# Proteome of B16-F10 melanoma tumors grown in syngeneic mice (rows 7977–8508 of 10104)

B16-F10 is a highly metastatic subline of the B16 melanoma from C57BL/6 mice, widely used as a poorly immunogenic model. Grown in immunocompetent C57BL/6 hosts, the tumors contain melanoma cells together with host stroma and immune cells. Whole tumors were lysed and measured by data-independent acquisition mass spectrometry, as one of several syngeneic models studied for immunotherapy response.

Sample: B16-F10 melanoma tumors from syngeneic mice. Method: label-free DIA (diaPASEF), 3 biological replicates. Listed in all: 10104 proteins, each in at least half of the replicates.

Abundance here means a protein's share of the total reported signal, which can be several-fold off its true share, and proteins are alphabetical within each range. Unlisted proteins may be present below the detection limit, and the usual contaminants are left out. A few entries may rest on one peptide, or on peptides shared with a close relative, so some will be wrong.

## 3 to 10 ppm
- Abcb1a
- Adam23
- Adipor2
- Adnp2
- Ahsp
- Alox5
- Alox8
- Als2cl
- Ap3b2
- Apobr
- Arid5a
- Arl13b
- As3mt
- Bfar
- Bicra
- Cacna2d1
- Ccr1
- Cdca2
- Cdh10
- Cdh11
- Cdk18
- Cep290
- Chka
- Ckap2l
- Cstpp1
- Ctnnal1
- Dcx
- Dennd4b
- Dennd5a
- Dtnb
- Dusp6
- Efr3b
- Erbb3
- Fam111a
- Fbxo33
- Galnt3
- Gimap9
- Gtf2ird1
- Hace1
- Hck
- Hmgn5
- Hnf1a
- Hydin
- Ifi203
- Il17ra
- Ing3
- Islr
- Jun
- Kctd13
- Khnyn
- Kmt2b
- Lto1
- Ly86
- Mad2l2
- Mamdc2
- Maob
- Mapkap1
- Mcm10
- Mcoln2
- Msrb3
- Myc
- Ncf4
- Ncs1
- Nr4a3
- Nsmce1
- Ofd1
- Oscp1
- P01786 – Ig heavy chain V region MOPC 47A
- Pde2a
- Pde4a
- Pgm2l1
- Phka2
- Pls1
- Q9CPS8 – Small membrane A-kinase anchor protein
- Rabl2
- Rad51b
- Rarres2
- Rtn2
- Scmh1
- Sema4g
- Ska3
- Slco2a1
- Smyd4
- Snapc4
- Sp4
- Srek1ip1
- Stox2
- Suv39h1
- Tada1
- Taf10
- Taf11
- Tbc1d2b
- Tfdp1
- Thbs4
- Tlr4
- Tppp3
- Trafd1
- Trmt10a
- Tsr3
- Ttl
- Usp3
- Vsir
- Zbtb43

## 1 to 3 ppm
- Abca9
- Abcb4
- Abhd15
- Abhd3
- Abtb3
- Accs
- Ace
- Afap1l2
- Alkbh1
- Amdhd1
- Ammecr1l
- Ankrd49
- Apbb2
- Apc
- Appbp2
- Arid5b
- Arrb1
- Arrdc1
- Arv1
- Asnsd1
- Asxl2
- Axl
- B3galnt2
- B3gnt3
- Bap1
- Bcdin3d
- Bcl9
- Bcor
- Bdh2
- Birc2
- Bmal1
- Brwd3
- Bst1
- Btbd3
- Btk
- C1qtnf3
- Cables2
- Camsap2
- Capn3
- Carmil2
- Cbx2
- Ccdc117
- Cct6b
- Cd300a
- Cd300lf
- Cd300lg
- Cd55
- Cdc20
- Cdr2
- Cebpb
- Cebpg
- Cenpn
- Cenpq
- Cenpx
- Cep162
- Cep350
- Cep78
- Cep85l
- Cep97
- Cerk
- Chn2
- Cibar1
- Cklf
- Clec11a
- Clec16a
- Clec2d
- Clec3b
- Clec4a
- Cluap1
- Cmip
- Cmtr2
- Cmya5
- Cnn1
- Col6a4
- Coprs
- Cplane2
- Cpne7
- Creb3l2
- Crtc2
- Crybg3
- Ctso
- Cxxc4
- Cyp27a1
- Cyth3
- Dagla
- Ddit4
- Dennd3
- Derpc
- Desi1
- Det1
- Dgkd
- Dhdh
- Dhx58
- Disp1
- Dlg5
- Dna2
- Dnajc22
- Dnlz
- Dock4
- Dop1a
- Dtl
- Dus2
- Dync2i2
- Dynlt1
- Edrf1
- Eef2kmt
- Eeig2
- Elovl6
- Enkd1
- Epc2
- Esco1
- Evi5
- Exoc3l4
- Fads3
- Fads6
- Fam135a
- Fam193a
- Fam219b
- Fam221a
- Fam222b
- Fam53b
- Fam83d
- Fancg
- Fastkd3
- Fbxo21
- Fchsd2
- Fgd4
- Fgd6
- Fhit
- Fignl1
- Filip1l
- Foxo1
- Foxo4
- Foxred2
- Fsip2
- Fundc1
- Fzd1
- Fzd6
- Gas2l1
- Gemin7
- Gfod1
- Gimap5/Gimap3
- Ginm1
- Gli3
- Gnat1/Gnat3
- Gon4l
- Gpank1
- Gprc5c
- Gpsm3
- Gramd2b
- Grk5
- Grtp1
- Gstt1
- Gucy1b1
- Gzmc
- H2-Eb1
- Haspin
- Hcn1
- Hdac5
- Hdac8
- Hebp2
- Hid1
- Hivep2
- Hlcs
- Homer1
- Hpdl
- Htra1
- Ift25
- Ift70b
- Iftap
- Il18
- Il33
- Inpp4a
- Insig1
- Itpripl2
- Jade1
- Jade3
- Jak3
- Jarid2
- Jmjd7
- Kank3
- Kansl1
- Kcnh5
- Kcnj8
- Kctd9
- Kiaa0513
- Kif13a
- Kifc3
- Klf4
- Klhl12
- Klhl13
- Klhl24
- Krcc1
- Lama2
- Large2
- Lbh
- Lox
- Lpxn
- Lrif1
- Lrr1
- Lrrc58
- Ltbp1
- Map4k3
- Map7d3
- Mast4
- Matn2
- Mb21d2
- Mbip
- Mcph1
- Mdfic
- Med26
- Megf8
- Meis3
- Mettl25b
- Mfsd9
- Mid1ip1
- Mllt10
- Mmp8
- Mob3b
- Mpnd
- Mrtfa
- Mst1r
- Mtbp
- Mtcl3
- Mterf2
- Mtrf1
- Mtrr
- Mybpc2
- Myh1
- Mysm1
- N4bp1
- Narf
- Ncoa3
- Ndst2
- Nfatc1
- Nfatc2ip
- Nfib
- Nfkbib
- Npnt
- Oasl2
- Ogfod2
- Oxld1
- P01674 – Ig kappa chain V-III region PC 2154
- P01675 – Ig kappa chain V-VI region XRPC 44
- P01819 – Ig heavy chain V region MOPC 141
- P01843 – Ig lambda-1 chain C region
- Padi4
- Papolg
- Paqr3
- Pcsk9
- Pde5a
- Pde8a
- Pear1
- Per1
- Pgghg
- Phf1
- Phf11
- Phlda3
- Phospho1
- Phospho2
- Phtf1
- Phyhipl
- Pinx1
- Pja1
- Pja2
- Pkhd1l1
- Pla1a
- Plpp5
- Plxnc1
- Pnpla7
- Podn
- Polg2
- Porcn
- Pou2f1
- Ppp1r11
- Ppp1r14c
- Ppp2r3c
- Prag1
- Prelid3b
- Prkcb
- Prmt6
- Prmt9
- Prorp
- Prr12
- Prss23
- Ptcd1
- Ptgr1
- Ptprcap
- Ptprg
- Pxk
- Q3TEI4 – Uncharacterized protein C15orf39 homolog
- Q9CWU4 – UPF0690 protein C1orf52 homolog
- Qpct
- R3hcc1l
- Rab11fip2
- Rab40c
- Ranbp17
- Rap1gap
- Rapgef3
- Rapsn
- Rara
- Rasa4
- Rb1
- Rbks
- Rbm20
- Rbm47
- Rdh10
- Recql4
- Recql5
- Rflnb
- Rfx5
- Rgcc
- Rgl1
- Rhou
- Rnf115
- Rnf220
- Rusc1
- Rxra
- Rxylt1
- Samtor
- Sbf2
- Sdc2
- Sdc4
- Sec22a
- Sema4a
- Sema7a
- Senp5
- Sephs2
- Septin4
- Serpinb2
- Setd5
- Sh2b2
- Sh3bp2
- Sh3bp5
- Sh3bp5l
- Shroom4
- Siah1a
- Simc1
- Slc25a43
- Slc27a3
- Slc2a4
- Slc31a2
- Slc35c2
- Slc35e2a
- Slc35f1
- Slc35f5
- Slc45a4
- Slfn5
- Snn
- Sorl1
- Sowahc
- Spdl1
- Spop
- Spsb2
- Stab2
- Stard4
- Stc1
- Supt20h
- Svep1
- Synm
- Szrd1
- Tada2a
- Taf1d
- Tango2
- Tbc1d32
- TCAIM
- Tcf12
- Tcf4
- Tcp11l1
- Tenm3
- Tep1
- Terf1
- Tgfb3
- Thumpd2
- Tlr9
- Tm7sf2
- Tmem127
- Tmem248
- Tmem39a
- Tmem40
- Tnfaip1
- Tnfrsf12a
- Tob1
- Tp53bp2
- Tram1l1
- Trappc14
- Triap1
- Trim14
- Trim26
- Trim37
- Trim7
- Trpm1
- Tstd2
- Tuft1
- Unkl
- Usp20
- Usp28
- Uvssa
- Vgll4
- Vmac
- Vps54
- Wdcp
- Wdr19
- Wee1
- Wipf1
- Wipf2
- Wnk4
- Xaf1
- Xpa
- Yaf2
- Zbed3
- Zbtb32
- Zbtb44
- Zbtb7a
- Zc3h12c
- Zc3h8
- Zdhhc14
- Zdhhc2
- Zfand3
- Zfhx3
- Zfp2
- Zmat5
- Znf143
- Znf260
- Znf467
- Znf511
- Znf608
- Znf652
- Zscan21